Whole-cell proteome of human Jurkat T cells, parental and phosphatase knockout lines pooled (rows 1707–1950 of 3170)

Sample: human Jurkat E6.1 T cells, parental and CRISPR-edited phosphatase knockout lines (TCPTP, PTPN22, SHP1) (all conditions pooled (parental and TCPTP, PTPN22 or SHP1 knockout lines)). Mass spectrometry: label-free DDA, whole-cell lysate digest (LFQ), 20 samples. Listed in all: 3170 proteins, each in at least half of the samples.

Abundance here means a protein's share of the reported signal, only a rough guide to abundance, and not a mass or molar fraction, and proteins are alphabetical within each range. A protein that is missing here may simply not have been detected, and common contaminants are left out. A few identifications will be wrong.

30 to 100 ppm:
symbol	description
AARSD1	Alanyl-tRNA editing protein Aarsd1
ACAA2	3-ketoacyl-CoA thiolase, mitochondrial
ACACA	Acetyl-CoA carboxylase 1
ACADVL	Very long-chain specific acyl-CoA dehydrogenase, mitochondrial
ACO1	Cytoplasmic aconitate hydratase
ACSS1	Acetyl-coenzyme A synthetase 2-like, mitochondrial
ADPRS	ADP-ribosylhydrolase ARH3
AGFG1	Arf-GAP domain and FG repeat-containing protein 1
ALDH5A1	Succinate-semialdehyde dehydrogenase, mitochondrial
ALDOC	Fructose-bisphosphate aldolase C
AP1S1	AP-1 complex subunit sigma-1A
ARFGAP2	ADP-ribosylation factor GTPase-activating protein 2
ARHGAP15	Rho GTPase-activating protein 15
ARMC6	Armadillo repeat-containing protein 6
ARMT1	Damage-control phosphatase ARMT1
ARPC5L	Actin-related protein 2/3 complex subunit 5-like protein
ARRB2	Beta-arrestin-2
BCAT1	Branched-chain-amino-acid aminotransferase, cytosolic
BCAT2	Branched-chain-amino-acid aminotransferase, mitochondrial
BRD4	Bromodomain-containing protein 4
BYSL	Bystin
C12orf57	Protein C10
CAMK2G	Calcium/calmodulin-dependent protein kinase type II subunit gamma
CARS2	Probable cysteine--tRNA ligase, mitochondrial
CBX1	Chromobox protein homolog 1
CCDC47	PAT complex subunit CCDC47
CD1E	T-cell surface glycoprotein CD1e, membrane-associated
CD48	CD48 antigen
CDK11B/CDK11A	Cyclin-dependent kinase 11B
CETN3	Centrin-3
CFAP20	Cilia- and flagella-associated protein 20
CGGBP1	CGG triplet repeat-binding protein 1
CHMP1A	Charged multivesicular body protein 1a
CHRAC1	Chromatin accessibility complex protein 1
CISD2	CDGSH iron-sulfur domain-containing protein 2
CNOT7	CCR4-NOT transcription complex subunit 7
COMMD8	COMM domain-containing protein 8
CORO7	Coronin-7
CPNE1	Copine-1
CREB1/CREM	Cyclic AMP-responsive element-binding protein 1
CSTF1	Cleavage stimulation factor subunit 1
CTR9	RNA polymerase-associated protein CTR9 homolog
CUL2	Cullin-2
CYFIP2	Cytoplasmic FMR1-interacting protein 2
DBR1	Lariat debranching enzyme
DCUN1D1	DCN1-like protein 1
DDX19A/DDX19B	ATP-dependent RNA helicase DDX19A
DDX24	ATP-dependent RNA helicase DDX24
DDX47	Probable ATP-dependent RNA helicase DDX47
DERL1	Derlin-1
DERPC	Decreased expression in renal and prostate cancer protein
DHX30	ATP-dependent RNA helicase DHX30
DIMT1	Dimethyladenosine transferase
DNAJB6	DnaJ homolog subfamily B member 6
DNPEP	Aspartyl aminopeptidase
DOHH	Deoxyhypusine hydroxylase
DR1	Protein Dr1
EMC1	ER membrane protein complex subunit 1
EMG1	Ribosomal RNA small subunit methyltransferase NEP1
EPB41L2	Band 4.1-like protein 2
EPS15L1	Epidermal growth factor receptor substrate 15-like 1
ERLIN2	Erlin-2
ETNK1	Ethanolamine kinase 1
ETS1	Protein C-ets-1
EXOSC2	Exosome complex component RRP4
EXOSC9	Exosome complex component RRP45
FADD	FAS-associated death domain protein
FAF1	FAS-associated factor 1
FAH	Fumarylacetoacetase
FAM120A	Constitutive coactivator of PPAR-gamma-like protein 1
FANCI	Fanconi anemia group I protein
FECH	Ferrochelatase, mitochondrial
FHIP2A	FHF complex subunit HOOK interacting protein 2A
FLI1	Friend leukemia integration 1 transcription factor
FMR1	Fragile X messenger ribonucleoprotein 1
FYN/YES1/SRC	Tyrosine-protein kinase Fyn
GABPA	GA-binding protein alpha chain
GALK1	Galactokinase
GET4	Golgi to ER traffic protein 4 homolog
GGCT	Gamma-glutamylcyclotransferase
GID8	Glucose-induced degradation protein 8 homolog
GIGYF2	GRB10-interacting GYF protein 2
GIMAP1	GTPase IMAP family member 1
GNE	Bifunctional UDP-N-acetylglucosamine 2-epimerase/N-acetylmannosamine kinase
GOSR1	Golgi SNAP receptor complex member 1
GPX4	Phospholipid hydroperoxide glutathione peroxidase GPX4
GSS	Glutathione synthetase
GTF2B	Transcription initiation factor IIB
GTF2F1	General transcription factor IIF subunit 1
HEXIM1	Protein HEXIM1
HIBADH	3-hydroxyisobutyrate dehydrogenase, mitochondrial
HIKESHI	Protein Hikeshi
HPCAL1/HPCA	Hippocalcin-like protein 1
HPF1	Histone PARylation factor 1
HSDL2	Hydroxysteroid dehydrogenase-like protein 2
IDE	Insulin-degrading enzyme
IDI1	Isopentenyl-diphosphate Delta-isomerase 1
IFT25	Intraflagellar transport protein 25 homolog
IKZF2	Zinc finger protein Helios
ISOC1	Isochorismatase domain-containing protein 1
ITGAL	Integrin alpha-L
IWS1	Protein IWS1 homolog
KAT7	Histone acetyltransferase KAT7
KIF2C	Kinesin-like protein KIF2C
KYAT3	Kynurenine--oxoglutarate transaminase 3
LCMT1	Leucine carboxyl methyltransferase 1
LEO1	RNA polymerase-associated protein LEO1
LIG3	DNA ligase 3
LIMA1	LIM domain and actin-binding protein 1
LLPH	Protein LLP homolog
LNPEP	Leucyl-cystinyl aminopeptidase
LRWD1	Leucine-rich repeat and WD repeat-containing protein 1
LYPLA2	Acyl-protein thioesterase 2
LYPLAL1	Lysophospholipase-like protein 1
MAK16	Protein MAK16 homolog
MAZ	Myc-associated zinc finger protein
MESD	LRP chaperone MESD
METAP2	Methionine aminopeptidase 2
MFAP1	Microfibrillar-associated protein 1
MIEN1	Migration and invasion enhancer 1
MPDU1	Mannose-P-dolichol utilization defect 1 protein
MPST	3-mercaptopyruvate sulfurtransferase
MRPL1	Large ribosomal subunit protein uL1m
MRPL46	Large ribosomal subunit protein mL46
MRPS23	Small ribosomal subunit protein mS23
MRPS31	Small ribosomal subunit protein mS31
MTA1	Metastasis-associated protein MTA1
MTDH	Protein LYRIC
MYO18A	Unconventional myosin-XVIIIa
NAA50	N-alpha-acetyltransferase 50
NANS	N-acetylneuraminate-9-phosphate synthase
NCKAP1L	Nck-associated protein 1-like
NCLN	BOS complex subunit NCLN
NDUFA13	NADH dehydrogenase [ubiquinone] 1 alpha subcomplex subunit 13
NDUFS2	NADH dehydrogenase [ubiquinone] iron-sulfur protein 2, mitochondrial
NFKB1	Nuclear factor NF-kappa-B p105 subunit
NHP2	H/ACA ribonucleoprotein complex subunit 2
NIFK	MKI67 FHA domain-interacting nucleolar phosphoprotein
NIPSNAP3A	Protein NipSnap homolog 3A
NOC2L	Nucleolar complex protein 2 homolog
NOC4L	Nucleolar complex protein 4 homolog
NRAS/KRAS/HRAS	GTPase NRas
NUFIP2	FMR1-interacting protein NUFIP2
NUP153	Nuclear pore complex protein Nup153
NUP37	Nucleoporin Nup37
NUP88	Nuclear pore complex protein Nup88
OGDH	2-oxoglutarate dehydrogenase complex component E1
OTUD6B	Deubiquitinase OTUD6B
PARN	Poly(A)-specific ribonuclease PARN
PC	Pyruvate carboxylase, mitochondrial
PCID2	PCI domain-containing protein 2
PDE12	2',5'-phosphodiesterase 12
PDHA1	Pyruvate dehydrogenase E1 component subunit alpha, somatic form, mitochondrial
PEX19	Peroxisomal biogenesis factor 19
PGRMC2	Membrane-associated progesterone receptor component 2
PKN1	Serine/threonine-protein kinase N1
PLS1	Plastin-1
POLD1	DNA polymerase delta catalytic subunit
POLR2F	DNA-directed RNA polymerases I, II, and III subunit RPABC2
POLR2L	DNA-directed RNA polymerases I, II, and III subunit RPABC5
PPIE	Peptidyl-prolyl cis-trans isomerase E
PPIG	Peptidyl-prolyl cis-trans isomerase G
PPIL3	Peptidyl-prolyl cis-trans isomerase-like 3
PPM1A	Protein phosphatase 1A
PPP1R8	Nuclear inhibitor of protein phosphatase 1
PRAF2	PRA1 family protein 2
PRKAR2A	cAMP-dependent protein kinase type II-alpha regulatory subunit
PRP4K	Serine/threonine-protein kinase PRP4 homolog
PRPS1	Ribose-phosphate pyrophosphokinase 1
PSMD10	26S proteasome non-ATPase regulatory subunit 10
PTCD3	Small ribosomal subunit protein mS39
PYCR1	Pyrroline-5-carboxylate reductase 1, mitochondrial
RASAL3	RAS protein activator like-3
RBM26	RNA-binding protein 26
RBM7	RNA-binding protein 7
RCOR1	REST corepressor 1
RCSD1	CapZ-interacting protein
RDX	Radixin
REPS1	RalBP1-associated Eps domain-containing protein 1
RIF1	Telomere-associated protein RIF1
RING1	E3 ubiquitin-protein ligase RING1
RNF181	E3 ubiquitin-protein ligase RNF181
RRP15	RRP15-like protein
RRP9	U3 small nucleolar RNA-interacting protein 2
RSRC2	Arginine/serine-rich coiled-coil protein 2
RTF1	RNA polymerase-associated protein RTF1 homolog
SAMM50	Sorting and assembly machinery component 50 homolog
SAP30BP	SAP30-binding protein
SART3	Spliceosome associated factor 3, U4/U6 recycling protein
SCAMP1	Secretory carrier-associated membrane protein 1
SCFD1	Sec1 family domain-containing protein 1
SEC11A	Signal peptidase complex catalytic subunit SEC11A
SEC23IP	SEC23-interacting protein
SEC61B	Protein transport protein Sec61 subunit beta
SEH1L	Nucleoporin SEH1
SH3KBP1	SH3 domain-containing kinase-binding protein 1
SLC25A1	Tricarboxylate transport protein, mitochondrial
SNAPIN	SNARE-associated protein Snapin
SNRNP27	U4/U6.U5 small nuclear ribonucleoprotein 27 kDa protein
SNX5	Sorting nexin-5
SOD2	Superoxide dismutase [Mn], mitochondrial
SPTLC1	Serine palmitoyltransferase 1
SRSF4	Serine/arginine-rich splicing factor 4
SS18	Protein SSXT
STAG2	Cohesin subunit SA-2
STAM	Signal transducing adapter molecule 1
STING1	Stimulator of interferon genes protein
STK39	STE20/SPS1-related proline-alanine-rich protein kinase
STRBP	Spermatid perinuclear RNA-binding protein
SYMPK	Symplekin
TACC3	Transforming acidic coiled-coil-containing protein 3
TAX1BP3	Tax1-binding protein 3
TBC1D15	TBC1 domain family member 15
TBCD	Tubulin-specific chaperone D
TICAM2/TMED7	TIR domain-containing adapter molecule 2
TIMM8A	Mitochondrial import inner membrane translocase subunit Tim8 A
TM9SF2	Transmembrane 9 superfamily member 2
TM9SF3	Transmembrane 9 superfamily member 3
TOMM6	Mitochondrial import receptor subunit TOM6 homolog
TRAPPC5	Trafficking protein particle complex subunit 5
TRIM25	E3 ubiquitin/ISG15 ligase TRIM25
TRMT1	tRNA (guanine(26)-N(2))-dimethyltransferase
TRNT1	CCA tRNA nucleotidyltransferase 1, mitochondrial
TSFM	Elongation factor Ts, mitochondrial
TUBB4A	Tubulin beta-4A chain
TXNDC12	Thioredoxin domain-containing protein 12
UBA5	Ubiquitin-like modifier-activating enzyme 5
UBE2L6	Ubiquitin/ISG15-conjugating enzyme E2 L6
UBE2O	(E3-independent) E2 ubiquitin-conjugating enzyme
UBFD1	Ubiquitin domain-containing protein UBFD1
UBQLN2	Ubiquilin-2
UROD	Uroporphyrinogen decarboxylase
USP10	Ubiquitin carboxyl-terminal hydrolase 10
USP22	Ubiquitin carboxyl-terminal hydrolase 22
USP47	Ubiquitin carboxyl-terminal hydrolase 47
UTP18	U3 small nucleolar RNA-associated protein 18 homolog
VPS13C	Intermembrane lipid transfer protein VPS13C
WASF2	Actin-binding protein WASF2
WBP11	WW domain-binding protein 11
WDR26	WD repeat-containing protein 26
WDR74	WD repeat-containing protein 74
YTHDF3	YTH domain-containing family protein 3
ZC3HC1	Zinc finger C3HC-type protein 1
ZMPSTE24	CAAX prenyl protease 1 homolog